**Protein VAC14 homolog (Vac14), Mus musculus (entries 1 to 153 of 306)**

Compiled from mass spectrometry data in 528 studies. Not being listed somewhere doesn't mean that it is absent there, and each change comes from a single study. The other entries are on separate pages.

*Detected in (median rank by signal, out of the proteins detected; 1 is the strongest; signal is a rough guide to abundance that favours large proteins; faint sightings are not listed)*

* late 2-cell embryo — no. 300 of 5200 (2 studies)
* late 1-cell embryo — no. 330 of 5200 (2 studies, 310 to 340)
* MII oocytes — no. 390 of 3800 (4 studies, 320 to 460)
* oocytes — no. 390 of 2000 (7 studies, 190 to 1700)
* germinal vesicle oocytes — no. 540 of 3800 (2 studies, 460 to 630)
* N9 microglia — no. 710 of 6300 (1 study)
* mini-oocytes — no. 700 of 6000 (1 study)
* full-grown oocytes — no. 560 of 3200 (2 studies, 520 to 590)
* NSC-34 cells — no. 800 of 6300 (1 study)
* B16-F10 cells — no. 910 of 7400 (1 study)
* MutuDC cells — no. 860 of 6400 (1 study)
* B16 cells — no. 830 of 5600 (1 study)
* 4-cell embryo — no. 470 of 1700 (4 studies, 300 to 720)
* 8-cell embryo — no. 510 of 1900 (4 studies, 290 to 770)
* 2-cell embryo — no. 520 of 1800 (2 studies, 340 to 710)
* preosteoclasts — no. 910 of 5600 (1 study)
* embryo head — no. 1100 of 7400 (1 study)
* KPK cells — no. 780 of 3700 (1 study)
* pluripotent stem cells — no. 1100 of 7000 (1 study)
* liver sinusoidal endothelial cells — no. 1100 of 6500 (1 study)
* ML-1 cells — no. 1100 of 7000 (1 study)
* oocytes and preimplantation embryos — no. 690 of 2600 (1 study)
* activated B cells — no. 1300 of 7800 (2 studies, 750 to 1800)
* 1-cell embryo — no. 640 of 2000 (2 studies, 510 to 760)
* macrophages — no. 1100 of 5500 (2 studies, 980 to 1200)
* thalamus — no. 1400 of 8800 (1 study)
* alveolar macrophages — no. 920 of 4000 (1 study)
* blastocyst — no. 1100 of 5100 (2 studies, 840 to 1300)
* morula — no. 790 of 2400 (4 studies, 400 to 1000)
* B cells — no. 1300 of 6000 (3 studies, 710 to 1600)
* AML cells — no. 1200 of 5600 (1 study)
* gonadal white adipocytes — no. 1400 of 7600 (1 study)
* spinal cord macrophages — no. 1500 of 8400 (1 study)
* bone marrow-derived macrophages — no. 1100 of 4300 (12 studies, middle half 1000 to 1500)
* cortical cultures (Mus musculus with Human alphaherpesvirus 1) — no. 1100 of 4100 (1 study)
* primary neurons — no. 1600 of 9200 (1 study)
* hippocampal neurons — no. 1400 of 7300 (2 studies, 1200 to 1700)
* Th2 cells — no. 1400 of 7200 (2 studies, 970 to 1900)
* IMG microglial cells — no. 1500 of 7700 (2 studies, 1000 to 2000)
* MH22a cells — no. 1400 of 6300 (1 study)
* splenic red pulp macrophages — no. 1400 of 6400 (1 study)
* fetal liver HSPCs — no. 1100 of 3800 (1 study)
* spleen B cells — no. 1400 of 5900 (2 studies, 1300 to 1500)
* subcutaneous adipose tissue — no. 1400 of 6200 (2 studies, 1100 to 1600)
* peritoneal mast cells — no. 1200 of 4700 (1 study)
* immortalized bone marrow-derived macrophages — no. 1300 of 5100 (3 studies, 1300 to 1600)
* KP-1 cells — no. 1100 of 3600 (1 study)
* cortical astrocytes — no. 1500 of 6500 (1 study)
* tenocytes — no. 1400 of 6200 (1 study)
* metaphase II oocytes — no. 760 of 1600 (1 study)
* cortical neurons (Mus musculus with West Nile virus) — no. 1300 of 4800 (1 study)
* kidney tubules — no. 1500 of 6100 (2 studies, 1300 to 1700)
* glomeruli — no. 1900 of 9700 (1 study)
* blood progenitor cells — no. 1800 of 8300 (1 study)
* CD4+ T cells — no. 1700 of 7100 (7 studies, 1200 to 3100)
* nucleus accumbens — no. 1500 of 5400 (1 study)
* Th17 cells — no. 1600 of 6000 (1 study)
* pancreas — no. 1800 of 7000 (3 studies, 1400 to 2000)
* cytotoxic T cells — no. 1700 of 6600 (5 studies, 1500 to 2700)
* liver endothelial cells — no. 1400 of 4100 (1 study)
* cultured microglia — no. 1800 of 7000 (1 study)
* BV-2 cells — no. 1700 of 6000 (5 studies, 1200 to 2400)
* cultured hippocampal neurons — no. 1400 of 4400 (1 study)
* lymph node T cells — no. 1800 of 7000 (1 study)
* granulosa cells — no. 1200 of 3200 (1 study)
* preCFU-E bone marrow progenitors — no. 1500 of 4400 (1 study)
* bEnd.3 cells — no. 1600 of 5300 (2 studies, 1500 to 1800)
* visceral adipose tissue — no. 1800 of 6300 (2 studies, 1200 to 2400)
* frontal cortex — no. 1700 of 5400 (2 studies, 1500 to 1800)
* iKras PDAC cells — no. 1600 of 5100 (1 study)
* gonadal adipose tissue — no. 1800 of 6400 (1 study)
* Hoxb8-derived macrophages — no. 1600 of 5100 (2 studies, 1500 to 1800)
* pancreatic islets — no. 1900 of 7200 (4 studies, 1700 to 2400)
* peritoneal exudate cells — no. 1600 of 4700 (1 study)
* spleen — no. 1900 of 6300 (12 studies, middle half 1400 to 2700)
* J774A.1 cells — no. 1800 of 5900 (1 study)
* E0771 cells — no. 1800 of 6000 (1 study)
* epididymal white adipose tissue — no. 1800 of 5500 (4 studies, 1300 to 2300)
* embryo — no. 1700 of 5400 (2 studies, 560 to 2900)
* cortical neurons — no. 1800 of 5500 (7 studies, 1300 to 2400)
* podocytes — no. 1800 of 5500 (2 studies, 1700 to 1900)
* peritoneal macrophages — no. 2000 of 6800 (1 study)
* liver-recruited macrophages — no. 1600 of 4600 (1 study)
* cortical cultures — no. 1600 of 4200 (1 study)
* preMegE bone marrow progenitors — no. 1600 of 4200 (1 study)
* GT1-7 cells — no. 1500 of 3700 (1 study)
* CT26 cells — no. 1100 of 2100 (1 study)
* microglia — no. 1900 of 6000 (9 studies, middle half 1400 to 2600)
* lung fibroblasts — no. 2100 of 7100 (1 study)
* colon epithelial cells — no. 1900 of 5800 (4 studies, 1100 to 3000)
* MIN6 cells — no. 2300 of 8300 (1 study)
* spleen T cells — no. 1400 of 3300 (1 study)
* CD8+ T cells — no. 2100 of 6700 (11 studies, middle half 1700 to 2800)
* RAW264.7 cells — no. 1800 of 5300 (3 studies, 1700 to 3400)
* cerebellum — no. 2000 of 6000 (7 studies, 1400 to 3100)
* lens fiber cells — no. 1200 of 2300 (1 study)
* bone marrow — no. 2300 of 7600 (2 studies, 1800 to 2700)
* kidney glomerulus — no. 2400 of 8800 (1 study)
* leukemia stem cells — no. 2000 of 6100 (2 studies, 1500 to 2600)
* lung neutrophils — no. 1700 of 4000 (2 studies, 1300 to 2100)
* somites — no. 2300 of 7500 (1 study)
* Ba/F3 cells — no. 1800 of 4900 (3 studies, 1600 to 2200)
* mast cells — no. 2100 of 6600 (1 study)
* gastric epithelial cells — no. 1700 of 4400 (1 study)
* bone marrow-derived dendritic cells — no. 1400 of 2900 (2 studies, 1300 to 1500)
* ileum — no. 2100 of 6100 (1 study)
* hepatocytes — no. 2200 of 7100 (2 studies, 1800 to 2700)
* posterior presomitic mesoderm — no. 2300 of 7400 (1 study)
* spinal cord — no. 1500 of 3300 (3 studies, 1500 to 2300)
* anterior presomitic mesoderm — no. 2300 of 7500 (1 study)
* ventral tegmental area — no. 1500 of 3200 (1 study)
* olfactory bulb — no. 1600 of 3600 (3 studies, 1200 to 2100)
* prefrontal cortex — no. 2000 of 5600 (4 studies, 1300 to 2800)
* neocortex — no. 2000 of 5100 (1 study)
* distal colon — no. 2100 of 6000 (1 study)
* cecal submucosal edema — no. 1300 of 2100 (1 study)
* Hepa 1-6 cells — no. 2400 of 7800 (1 study)
* nucleus pulposus — no. 1800 of 4300 (1 study)
* brain — no. 2100 of 5600 (37 studies, middle half 1900 to 2500)
* reprogrammed hepatocytes — no. 1700 of 3800 (1 study)
* natural killer cells — no. 1900 of 4600 (2 studies, 1600 to 2200)
* embryonic stem cells — no. 2000 of 5000 (24 studies, middle half 1600 to 2800)
* glomerulus — no. 1800 of 4200 (3 studies, 1500 to 2300)
* proximal colon — no. 2200 of 5900 (1 study)
* subcutaneous white adipose tissue — no. 2200 of 6100 (3 studies, 1900 to 2400)
* bone marrow neutrophils — no. 1800 of 4000 (3 studies, 1400 to 2500)
* bone marrow pro/pre-B cells — no. 1900 of 4200 (1 study)
* lung tumor — no. 2000 of 5000 (2 studies, 1700 to 2300)
* cerebral cortex — no. 2300 of 6300 (11 studies, middle half 1800 to 2900)
* bone marrow monocytes — no. 1800 of 4100 (1 study)
* Neuro-2a cells — no. 2400 of 6900 (3 studies, 2200 to 2700)
* immortalized macrophages — no. 2000 of 4900 (1 study)
* cortex — no. 2200 of 5400 (2 studies, 2000 to 2300)
* heart left ventricle — no. 2100 of 5100 (2 studies, 2000 to 2200)
* hypothalamus — no. 2300 of 6200 (6 studies, 1500 to 4000)
* reticulocytes — no. 1300 of 2000 (1 study)
* LM3 cells — no. 2200 of 5800 (1 study)
* T cells — no. 2300 of 6100 (3 studies, 2000 to 2400)
* naive CD8+ T cells — no. 2000 of 4700 (2 studies, 1700 to 2300)
* bone marrow-derived macrophages (Mus musculus with Mycobacterium avium) — no. 1400 of 2100 (1 study)
* lung — no. 2400 of 6300 (15 studies, middle half 1800 to 3300)
* glomerular endothelial cells — no. 1900 of 4000 (1 study)
* 3T3-L1 adipocytes — no. 1600 of 3000 (1 study)
* liver — no. 2200 of 5300 (62 studies, middle half 1900 to 2800)
* cerebral microvessels — no. 1500 of 2300 (1 study)
* mIMCD-3 cells — no. 2200 of 5100 (2 studies, 1900 to 2500)
* retina — no. 2300 of 5400 (6 studies, 870 to 3300)
* bone marrow-derived dendritic cells (Mus musculus with Murine coronavirus) — no. 1600 of 2600 (1 study)
* colon epithelium (Mus musculus with Citrobacter rodentium) — no. 2500 of 6300 (1 study)
* osteoclasts — no. 1800 of 3400 (1 study)
* gastruloids — no. 2200 of 5000 (1 study)
* embryonic fibroblasts — no. 2600 of 6400 (19 studies, middle half 2000 to 3300)
* mesangial cells — no. 1900 of 3500 (1 study)